ndufa10 NADH dehydrogenase [ubiquinone] 1 alpha subcomplex subunit 10, mitochondrial, Xenopus tropicalis

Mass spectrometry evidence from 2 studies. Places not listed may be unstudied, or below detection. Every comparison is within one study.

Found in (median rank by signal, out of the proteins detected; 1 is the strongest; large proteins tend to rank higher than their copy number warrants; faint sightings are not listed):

embryo | #450 of 1900 (1 study)
toe tip with claw | #910 of 2100 (1 study)
toe tip | #1100 of 2300 (1 study)
back skin | #1400 of 2100 (1 study)

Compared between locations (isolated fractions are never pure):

clawed inner toe tips vs back skin, in Xenopus tropicalis: 2.5x higher (n=3)